== Chlorocebus sabaeus LTA4H Leukotriene A(4) hydrolase [A0A0D9S0T1] ==

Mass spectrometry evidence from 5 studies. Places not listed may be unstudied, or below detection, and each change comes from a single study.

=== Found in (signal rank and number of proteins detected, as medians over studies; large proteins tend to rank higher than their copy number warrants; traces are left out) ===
- Vero E6 cells (Chlorocebus sabaeus with Severe acute respiratory syndrome coronavirus 2)	#670 of 4300 (4 studies, 560 to 1600)
- COS-7 cells	#1000 of 7900 (1 study)
- Vero E6 cells	#1200 of 5100 (2 studies, 710 to 1700)